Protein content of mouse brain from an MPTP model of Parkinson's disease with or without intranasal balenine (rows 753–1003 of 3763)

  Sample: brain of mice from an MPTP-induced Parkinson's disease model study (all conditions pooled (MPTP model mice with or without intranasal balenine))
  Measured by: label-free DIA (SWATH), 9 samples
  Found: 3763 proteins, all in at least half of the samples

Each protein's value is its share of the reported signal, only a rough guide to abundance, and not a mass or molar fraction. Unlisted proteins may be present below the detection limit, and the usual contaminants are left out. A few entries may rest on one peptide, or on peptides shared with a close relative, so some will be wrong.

  Rpl36 (Large ribosomal subunit protein eL36) [0.022%]
  Rps26 (Small ribosomal subunit protein eS26) [0.022%]
  Bphl (Serine hydrolase BPHL) [0.022%]
  Eif2s1 (Eukaryotic translation initiation factor 2 subunit 1) [0.022%]
  Phactr1 (Phosphatase and actin regulator 1) [0.022%]
  Cox7a2 (Cytochrome c oxidase subunit 7A2, mitochondrial) [0.022%]
  Ugp2 (UTP--glucose-1-phosphate uridylyltransferase) [0.022%]
  Ubqln2 (Ubiquilin-2) [0.022%]
  Dnm3/Dnm2 (Dynamin-3) [0.022%]
  Gaa (Lysosomal alpha-glucosidase) [0.022%]
  Appl1 (DCC-interacting protein 13-alpha) [0.022%]
  Acot9/Acot10 (Acyl-coenzyme A thioesterase 9, mitochondrial) [0.022%]
  Itpa (Inosine triphosphate pyrophosphatase) [0.022%]
  Hnrnpd (Heterogeneous nuclear ribonucleoprotein D0) [0.021%]
  Npepps (Puromycin-sensitive aminopeptidase) [0.021%]
  Actr1a (Alpha-centractin) [0.021%]
  Vat1 (Synaptic vesicle membrane protein VAT-1 homolog) [0.021%]
  Tollip (Toll-interacting protein) [0.021%]
  Aars1 (Alanine--tRNA ligase, cytoplasmic) [0.021%]
  Mat2a (S-adenosylmethionine synthase isoform type-2) [0.021%]
  Sec14l2 (SEC14-like protein 2) [0.021%]
  Mdp1 (Magnesium-dependent phosphatase 1) [0.021%]
  Psmd9 (26S proteasome non-ATPase regulatory subunit 9) [0.021%]
  Kctd12/Kctd16 (BTB/POZ domain-containing protein KCTD12) [0.021%]
  Pa2g4 (Proliferation-associated protein 2G4) [0.021%]
  Prkcsh (Glucosidase 2 subunit beta) [0.021%]
  Rcn1 (Reticulocalbin-1) [0.021%]
  Sh3gl1 (Endophilin-A2) [0.021%]
  Slc17a7 (Vesicular glutamate transporter 1) [0.021%]
  Cdk5 (Cyclin-dependent kinase 5) [0.021%]
  Gpx4 (Phospholipid hydroperoxide glutathione peroxidase GPX4) [0.021%]
  Hnrnpu (Heterogeneous nuclear ribonucleoprotein U) [0.021%]
  Camk2b (Calcium/calmodulin-dependent protein kinase type II subunit beta) [0.021%]
  Rtn3 (Reticulon-3) [0.021%]
  Psmb5 (Proteasome subunit beta type-5) [0.021%]
  Cct7 (T-complex protein 1 subunit eta) [0.021%]
  Isyna1 (Inositol-3-phosphate synthase 1) [0.021%]
  Rps4x (Small ribosomal subunit protein eS4) [0.021%]
  Wdr44 (WD repeat-containing protein 44) [0.02%]
  Glod4 (Glyoxalase domain-containing protein 4) [0.02%]
  Mob4 (MOB-like protein phocein) [0.02%]
  Psmc5 (26S proteasome regulatory subunit 8) [0.02%]
  Hyou1 (Hypoxia up-regulated protein 1) [0.02%]
  Ttr (Transthyretin) [0.02%]
  Timm10 (Mitochondrial import inner membrane translocase subunit Tim10) [0.02%]
  Cbr3 (Carbonyl reductase [NADPH] 3) [0.02%]
  Eipr1 (EARP and GARP complex-interacting protein 1) [0.02%]
  Pnp (Purine nucleoside phosphorylase) [0.02%]
  Coq9 (Ubiquinone biosynthesis protein COQ9, mitochondrial) [0.02%]
  Ctnnd2 (Catenin delta-2) [0.02%]
  Nucb1 (Nucleobindin-1) [0.02%]
  Ahcyl2 (Putative adenosylhomocysteinase 3) [0.02%]
  Aldh1l1 (Cytosolic 10-formyltetrahydrofolate dehydrogenase) [0.02%]
  Prkar2a (cAMP-dependent protein kinase type II-alpha regulatory subunit) [0.02%]
  Rpl23a (Large ribosomal subunit protein uL23) [0.02%]
  Ncald (Neurocalcin-delta) [0.02%]
  Kcna2/Kcna1/Kcna3/… (Potassium voltage-gated channel subfamily A member 2) [0.02%]
  Nudc (Nuclear migration protein nudC) [0.02%]
  Rps20 (Small ribosomal subunit protein uS10) [0.02%]
  Rpl23 (Large ribosomal subunit protein uL14) [0.02%]
  Lin7c (Protein lin-7 homolog C) [0.02%]
  Cox7c (Cytochrome c oxidase subunit 7C, mitochondrial) [0.02%]
  Ppm1a/Ppm1b (Protein phosphatase 1A) [0.02%]
  Aplp1 (Amyloid beta precursor like protein 1) [0.02%]
  Sri (Sorcin) [0.02%]
  C1qbp (Complement component 1 Q subcomponent-binding protein, mitochondrial) [0.02%]
  Crkl (Crk-like protein) [0.02%]
  Dync1i1 (Cytoplasmic dynein 1 intermediate chain 1) [0.02%]
  Acat2 (Acetyl-CoA acetyltransferase, cytosolic) [0.02%]
  Cops7a (COP9 signalosome complex subunit 7a) [0.02%]
  Brk1 (Protein BRICK1) [0.02%]
  Gmpr (GMP reductase 1) [0.02%]
  Yars1 (Tyrosine--tRNA ligase, cytoplasmic) [0.02%]
  Ahsa1 (Activator of 90 kDa heat shock protein ATPase homolog 1) [0.02%]
  Cpped1 (Serine/threonine-protein phosphatase CPPED1) [0.02%]
  Pgm1 (Phosphoglucomutase-1) [0.019%]
  Arpin (Arpin) [0.019%]
  Atp2b2 (Plasma membrane calcium-transporting ATPase 2) [0.019%]
  Wdr37 (WD repeat-containing protein 37) [0.019%]
  Slc9a1 (Sodium/hydrogen exchanger 1) [0.019%]
  Git1 (ARF GTPase-activating protein GIT1) [0.019%]
  Rpl8 (Large ribosomal subunit protein uL2) [0.019%]
  Rpl10l/Rpl10 (Large ribosomal subunit protein uL16-like) [0.019%]
  Psmd4 (26S proteasome non-ATPase regulatory subunit 4) [0.019%]
  Stx7 (Syntaxin-7) [0.019%]
  Endod1 (Endonuclease domain-containing 1 protein) [0.019%]
  Thy1 (Thy-1 membrane glycoprotein) [0.019%]
  Dlg2 (Disks large homolog 2) [0.019%]
  Vbp1 (Prefoldin subunit 3) [0.019%]
  Strap (Serine-threonine kinase receptor-associated protein) [0.019%]
  Clybl (Citramalyl-CoA lyase, mitochondrial) [0.019%]
  Dctn5 (Dynactin subunit 5) [0.019%]
  Rhoc/Rhob (Rho-related GTP-binding protein RhoC) [0.019%]
  Lypla2 (Acyl-protein thioesterase 2) [0.019%]
  Gpd1l (Glycerol-3-phosphate dehydrogenase 1-like protein) [0.019%]
  Tsnax (Translin-associated protein X) [0.019%]
  Smap1 (Stromal membrane-associated protein 1) [0.019%]
  Ahcy (Adenosylhomocysteinase) [0.019%]
  Chga (Chromogranin-A) [0.019%]
  Dnajc6 (Auxilin) [0.019%]
  Akr1e2 (1,5-anhydro-D-fructose reductase) [0.019%]
  Timm10b (Mitochondrial import inner membrane translocase subunit Tim10 B) [0.019%]
  Hgs (Hepatocyte growth factor-regulated tyrosine kinase substrate) [0.019%]
  Pkia (cAMP-dependent protein kinase inhibitor alpha) [0.019%]
  Scamp1 (Secretory carrier-associated membrane protein 1) [0.019%]
  Cox6c (Cytochrome c oxidase subunit 6C) [0.019%]
  Brsk1 (Serine/threonine-protein kinase BRSK1) [0.019%]
  Celf2 (CUGBP Elav-like family member 2) [0.019%]
  Tcea1 (Transcription elongation factor A protein 1) [0.019%]
  Rps9 (Small ribosomal subunit protein uS4) [0.019%]
  Fkbp4 (Peptidyl-prolyl cis-trans isomerase FKBP4) [0.018%]
  Ppp1r11 (E3 ubiquitin-protein ligase PPP1R11) [0.018%]
  Ptgr2 (Prostaglandin reductase 2) [0.018%]
  Fus (RNA-binding protein FUS) [0.018%]
  Cstb (Cystatin-B) [0.018%]
  Rps16 (Small ribosomal subunit protein uS9) [0.018%]
  Rtcb (RNA-splicing ligase RtcB homolog) [0.018%]
  Fah (Fumarylacetoacetase) [0.018%]
  Fahd2a (Oxaloacetate tautomerase Fahd2a, mitochondrial) [0.018%]
  Coro1b (Coronin-1B) [0.018%]
  Bola1 (BolA-like protein 1) [0.018%]
  Ndufb11 (NADH dehydrogenase [ubiquinone] 1 beta subcomplex subunit 11, mitochondrial) [0.018%]
  Dnajb11 (DnaJ homolog subfamily B member 11) [0.018%]
  Psmc3 (26S proteasome regulatory subunit 6A) [0.018%]
  Rabl6 (Rab-like protein 6) [0.018%]
  Gsr (Glutathione reductase, mitochondrial) [0.018%]
  Pccb (Propionyl-CoA carboxylase beta chain, mitochondrial) [0.018%]
  Fkbp3 (Peptidyl-prolyl cis-trans isomerase FKBP3) [0.018%]
  Mpp1 (55 kDa erythrocyte membrane protein) [0.018%]
  Mix23 (Protein MIX23) [0.018%]
  Gnaq (Guanine nucleotide-binding protein G(q) subunit alpha) [0.018%]
  Pabpc1 (Polyadenylate-binding protein 1) [0.018%]
  Acly (ATP-citrate synthase) [0.018%]
  Mapre1 (Microtubule-associated protein RP/EB family member 1) [0.018%]
  Ola1 (Obg-like ATPase 1) [0.018%]
  Bub3 (Mitotic checkpoint protein BUB3) [0.018%]
  Pacs1 (Phosphofurin acidic cluster sorting protein 1) [0.018%]
  Bcat1 (Branched-chain-amino-acid aminotransferase, cytosolic) [0.018%]
  Rap1gds1 (Rap1 GTPase-GDP dissociation stimulator 1) [0.018%]
  Dbn1 (Drebrin) [0.018%]
  Rpl27 (Large ribosomal subunit protein eL27) [0.018%]
  Ak5 (Adenylate kinase isoenzyme 5) [0.018%]
  Gpx1 (Glutathione peroxidase 1) [0.018%]
  Rnf7 (RING-box protein 2) [0.018%]
  Ndufa8 (NADH dehydrogenase [ubiquinone] 1 alpha subcomplex subunit 8) [0.018%]
  Kcnab2 (Voltage-gated potassium channel subunit beta-2) [0.018%]
  Chchd2 (Coiled-coil-helix-coiled-coil-helix domain-containing protein 2) [0.018%]
  Dtd1 (D-aminoacyl-tRNA deacylase 1) [0.018%]
  Uba3 (NEDD8-activating enzyme E1 catalytic subunit) [0.018%]
  Czib (CXXC motif containing zinc binding protein) [0.018%]
  Rap1gap (Rap1 GTPase-activating protein 1) [0.018%]
  Ufm1 (Ubiquitin-fold modifier 1) [0.018%]
  Adissp (Adipose-secreted signaling protein) [0.018%]
  C1qb (Complement C1q subcomponent subunit B) [0.018%]
  Gphn (Gephyrin) [0.018%]
  Npm1 (Nucleophosmin) [0.018%]
  Rps24 (Small ribosomal subunit protein eS24) [0.017%]
  App (Amyloid-beta precursor protein) [0.017%]
  Nptxr (Neuronal pentraxin receptor) [0.017%]
  Atp4a/Atp1a4 (Potassium-transporting ATPase alpha chain 1) [0.017%]
  Bag6 (Large proline-rich protein BAG6) [0.017%]
  Fxyd7 (FXYD domain-containing ion transport regulator 7) [0.017%]
  Phyhipl (Phytanoyl-CoA hydroxylase-interacting protein-like) [0.017%]
  Clu (Clusterin) [0.017%]
  Vps26b (Vacuolar protein sorting-associated protein 26B) [0.017%]
  Osbpl1a (Oxysterol-binding protein-related protein 1) [0.017%]
  Oxsr1 (Serine/threonine-protein kinase OSR1) [0.017%]
  Gng4 (Guanine nucleotide-binding protein G(I)/G(S)/G(O) subunit gamma-4) [0.017%]
  Hspa2 (Heat shock-related 70 kDa protein 2) [0.017%]
  Nono (Non-POU domain-containing octamer-binding protein) [0.017%]
  Impact (Protein IMPACT) [0.017%]
  Pip5k1c (Phosphatidylinositol 4-phosphate 5-kinase type-1 gamma) [0.017%]
  Ppp1ca (Serine/threonine-protein phosphatase PP1-alpha catalytic subunit) [0.017%]
  Dnpep (Aspartyl aminopeptidase) [0.017%]
  Setd7 (Histone-lysine N-methyltransferase SETD7) [0.017%]
  Nap1l5 (Nucleosome assembly protein 1-like 5) [0.017%]
  Cspg5 (Chondroitin sulfate proteoglycan 5) [0.017%]
  Tnks1bp1 (182 kDa tankyrase-1-binding protein) [0.017%]
  Dnajb7/Dnajb6 (DnaJ homolog subfamily B member 7) [0.017%]
  Hint3 (Adenosine 5'-monophosphoramidase HINT3) [0.017%]
  Stam (Signal transducing adapter molecule 1) [0.017%]
  Bag5 (BAG family molecular chaperone regulator 5) [0.017%]
  Eloc (Elongin-C) [0.017%]
  Shfl (Shiftless antiviral inhibitor of ribosomal frameshifting protein homolog) [0.017%]
  Actr3b (Actin-related protein 3B) [0.017%]
  Kif21a (Kinesin-like protein KIF21A) [0.017%]
  Mgll (Monoglyceride lipase) [0.017%]
  Nefh (Neurofilament heavy polypeptide) [0.017%]
  Chgb (Secretogranin-1) [0.017%]
  Anxa3 (Annexin A3) [0.017%]
  Hspa12a (Heat shock 70 kDa protein 12A) [0.017%]
  H2ac20/H2ac25/H2aj/… (Histone H2A type 2-C) [0.017%]
  Glrx5 (Glutaredoxin-related protein 5, mitochondrial) [0.017%]
  Mpi (Mannose-6-phosphate isomerase) [0.017%]
  Lxn (Latexin) [0.017%]
  Isca2 (Iron-sulfur cluster assembly 2 homolog, mitochondrial) [0.016%]
  Map7d1 (MAP7 domain-containing protein 1) [0.016%]
  Rab3b (Ras-related protein Rab-3B) [0.016%]
  Prkca/Prkcg/Prkcb (Protein kinase C alpha type) [0.016%]
  Baiap2 (BAR/IMD domain-containing adapter protein 2) [0.016%]
  Mat2b (Methionine adenosyltransferase 2 subunit beta) [0.016%]
  Cops4 (COP9 signalosome complex subunit 4) [0.016%]
  Csnk2b (Casein kinase II subunit beta) [0.016%]
  Sparcl1 (SPARC-like protein 1) [0.016%]
  Lyrm4 (LYR motif-containing protein 4) [0.016%]
  Tom1 (Target of Myb1 membrane trafficking protein) [0.016%]
  Pspc1 (Paraspeckle component 1) [0.016%]
  Cct8 (T-complex protein 1 subunit theta) [0.016%]
  Fabp7 (Fatty acid-binding protein, brain) [0.016%]
  Ppp1r1a (Protein phosphatase 1 regulatory subunit 1A) [0.016%]
  Eif5 (Eukaryotic translation initiation factor 5) [0.016%]
  Cryz (Quinone oxidoreductase) [0.016%]
  Pepd (Xaa-Pro dipeptidase) [0.016%]
  Rpl22 (Large ribosomal subunit protein eL22) [0.016%]
  Rpl35a (Large ribosomal subunit protein eL33) [0.016%]
  Vcl (Vinculin) [0.016%]
  Dynlt3 (Dynein light chain Tctex-type 3) [0.016%]
  Ndufb1 (NADH dehydrogenase [ubiquinone] 1 beta subcomplex subunit 1) [0.016%]
  Carmil2 (Capping protein, Arp2/3 and myosin-I linker protein 2) [0.016%]
  Dctn1 (Dynactin subunit 1) [0.016%]
  Pip4k2c (Phosphatidylinositol 5-phosphate 4-kinase type-2 gamma) [0.016%]
  Eci1 (Enoyl-CoA delta isomerase 1, mitochondrial) [0.016%]
  Mrpl21 (Large ribosomal subunit protein bL21m) [0.016%]
  Ndufaf2 (NADH dehydrogenase [ubiquinone] 1 alpha subcomplex assembly factor 2) [0.016%]
  Arpp19 (cAMP-regulated phosphoprotein 19) [0.016%]
  Aifm1 (Apoptosis-inducing factor 1, mitochondrial) [0.016%]
  Pdcd5 (Programmed cell death protein 5) [0.016%]
  Sugt1 (Protein SGT1 homolog) [0.016%]
  Gad2 (Glutamate decarboxylase 2) [0.016%]
  Dync1i2 (Cytoplasmic dynein 1 intermediate chain 2) [0.016%]
  Prkcb (Protein kinase C beta type) [0.016%]
  Srsf3 (Serine/arginine-rich splicing factor 3) [0.016%]
  Manf (Mesencephalic astrocyte-derived neurotrophic factor) [0.016%]
  Eea1 (Early endosome antigen 1) [0.016%]
  Srcin1 (SRC kinase signaling inhibitor 1) [0.016%]
  Pcp4l1 (Purkinje cell protein 4-like protein 1) [0.016%]
  Arsa (Arylsulfatase A) [0.016%]
  Lgals1 (Galectin-1) [0.016%]
  Rps2 (Small ribosomal subunit protein uS5) [0.016%]
  Tpr (Nucleoprotein TPR) [0.016%]
  Ube2k (Ubiquitin-conjugating enzyme E2 K) [0.016%]
  Atp2b1/Atp2b4 (Plasma membrane calcium-transporting ATPase 1) [0.016%]
  Rbbp4 (Histone-binding protein RBBP4) [0.016%]
  Pdap1 (28 kDa heat- and acid-stable phosphoprotein) [0.016%]
  Cacybp (Calcyclin-binding protein) [0.016%]
  Ehd3/Ehd4 (EH domain-containing protein 3) [0.015%]
  Nenf (Neudesin) [0.015%]
  Opa1 (Dynamin-like GTPase OPA1, mitochondrial) [0.015%]
  L1cam (Neural cell adhesion molecule L1) [0.015%]
  Kif2a (Kinesin-like protein KIF2A) [0.015%]
  Vat1l (Synaptic vesicle membrane protein VAT-1 homolog-like) [0.015%]